**Macaca fascicularis SH3-containing GRB2-like protein 3-interacting protein 1 (SGIP1)**

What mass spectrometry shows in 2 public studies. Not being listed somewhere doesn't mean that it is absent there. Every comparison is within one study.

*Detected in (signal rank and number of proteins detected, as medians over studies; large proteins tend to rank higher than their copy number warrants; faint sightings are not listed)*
cerebral cortex — #740 of 5300 (1 study)
spinal cord — #2200 of 5200 (1 study)

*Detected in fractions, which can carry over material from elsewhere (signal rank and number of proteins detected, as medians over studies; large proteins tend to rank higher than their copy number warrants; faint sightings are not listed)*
cerebral cortex, synaptosomes — #260 of 7900 (1 study)